== Inpp5e (Phosphatidylinositol polyphosphate 5-phosphatase type IV), Mus musculus [Q9JII1] ==

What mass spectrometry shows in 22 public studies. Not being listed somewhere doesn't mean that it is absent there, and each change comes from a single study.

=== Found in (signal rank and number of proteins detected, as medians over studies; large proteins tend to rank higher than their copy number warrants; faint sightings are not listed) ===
cerebellum | #3000 of 5500 (1 study)
liver | #3700 of 6800 (2 studies, 3600 to 3900)
hypothalamus | #3600 of 6000 (1 study)
brain | #4500 of 9400 (3 studies, 4300 to 4600)
cortical neurons | #4500 of 8600 (1 study)
thalamus | #4800 of 8800 (1 study)
striatum | #5100 of 8800 (1 study)
forebrain | #4800 of 7600 (1 study)
cerebral cortex | #5300 of 8600 (1 study)
retina | #5000 of 7300 (1 study)
primary neurons | #6400 of 9200 (1 study)

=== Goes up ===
4 weeks vs 1 week of age [brain of C57BL/6J mice]: 1.7× (n=9)
FOXK1 overexpression vs empty vector, both activated with CD3/CD28 for 48 h [primary CD4+ T cells from mice transduced with a Foxk1 vector vs primary CD4+ T cells from mice transduced with an empty vector]: 2× (n=4)

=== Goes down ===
anti-CD40 (40 h) vs naive [B cells purified from lymph nodes of adult C57BL/6 mice]: quantified only in naive (n=3)
anti-CD40 + IL-4 (40 h) vs naive [B cells purified from lymph nodes of adult C57BL/6 mice]: 4.5× (n=3)
anti-IgM + anti-CD40 + IL-4 (40 h) vs naive [B cells purified from lymph nodes of adult C57BL/6 mice]: 2.7× (n=3)
anti-IgM + IL-4 (40 h) vs naive [B cells purified from lymph nodes of adult C57BL/6 mice]: 4.3× (n=3)
IgE, IL-4 and IL-33 vs untreated [cultured primary mouse mast cells]: 1.7× (n=4)
cold (5 °C) vs thermoneutral (30 °C), 3 weeks [subcutaneous white adipose tissue of male C57BL/6J mice]: 2.2× (n=5)

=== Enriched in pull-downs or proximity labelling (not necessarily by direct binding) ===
cilia-targeted BioID2 vs BioID2 alone, both wild type [streptavidin pull-downs from biotin-labelled mouse IMCD3 cells]: 2.2× (n=6, technical repeats)
cilia-targeted BioID2 vs BioID2 alone, in Dlg1 knockout cells [streptavidin pull-downs from mouse IMCD3 cells expressing BioID2 fusion constructs]: quantified only in cilia-BioID2 Dlg1 KO (n=6, technical repeats)

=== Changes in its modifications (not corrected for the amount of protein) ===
S245 phosphorylation (Q9JII1): chronic insulin vs untreated, both insulin-stimulated [mouse 3T3-L1 adipocytes differentiated in culture]: 1.7× lower (n=4)
S245 phosphorylation (Q9JII1): dexamethasone vs untreated, both unstimulated [mouse 3T3-L1 adipocytes differentiated in culture]: 2× lower (n=4)
S245 phosphorylation (Q9JII1): Ybx1 shRNA knockdown vs non-targeting shRNA [mouse Ba/F3 pro-B cells expressing JAK2 V617F]: 2.2× lower (n=4)
S89 phosphorylation (Q9JII1): chronic insulin vs untreated, both insulin-stimulated [mouse 3T3-L1 adipocytes differentiated in culture]: 2.2× lower (n=4)